**Polar metabolites in human non-small cell lung cancer cell lines**

Non-small cell lung cancer lines from a large cancer cell line collection were cultured in DMEM or DMEM/F12 with fetal bovine serum. The cells were rinsed in cold saline and then extracted in cold 80% methanol. Polar metabolites were quantified with a targeted HILIC method in positive ion mode on a triple-quadrupole instrument.

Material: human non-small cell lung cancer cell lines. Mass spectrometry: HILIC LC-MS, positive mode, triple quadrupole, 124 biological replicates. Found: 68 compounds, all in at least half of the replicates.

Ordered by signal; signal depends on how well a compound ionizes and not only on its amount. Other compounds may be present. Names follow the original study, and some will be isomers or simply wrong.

- Proline
- Isoleucine
- Leucine
- Glutamine
- Choline
- Betaine
- Phenylalanine
- Arginine
- CAR 2:0
- Creatine
- Glutamic acid
- Histidine
- Thiamine
- 1-Methylnicotinamide
- Lysine
- Valine
- Carnitine
- Putrescine
- Gamma-butyrobetaine
- Creatinine
- Pyroglutamic acid
- Glycerophosphocholine
- Taurine
- Ornithine
- Tryptophan
- Asparagine
- Hydroxyproline
- Alanine
- Threonine
- Methionine
- Aspartic acid
- CAR 3:0
- Nicotinamide
- Acetylcholine
- Butyrylcarnitine or Isobutyrylcarnitine
- Symmetric dimethylarginine or Asymmetric dimethylarginine
- Serine
- Valerylcarnitine or Isovalerylcarnitine or 2-Methylbutyroylcarnitine
- Tyrosine
- Allantoin
- GABA
- Dimethylglycine
- Adenosine
- Carnosine
- Methionine sulfoxide
- Citrulline
- N-Carbamoyl-beta-alanine
- Xanthosine
- CAR 3:0;DC
- Kynurenic acid
- Glycine
- Thymidine
- NMMA
- 2'-Deoxycytidine
- 2'-Deoxyadenosine
- CAR 6:0
- Anthranilic acid
- CAR 16:0
- Homocysteine
- CAR 18:1
- S-Adenosylhomocysteine
- Serotonin
- Acetylglycine
- CAR 14:0
- CAR 18:0
- CAR 12:0
- Heptanoylcarnitine
- 5-Hydroxyindoleacetic acid

Proline, isoleucine and leucine give the largest signals, and glutamine, choline and betaine follow closely. Because response differs greatly between compounds in this kind of assay, the order should not be read as relative concentration.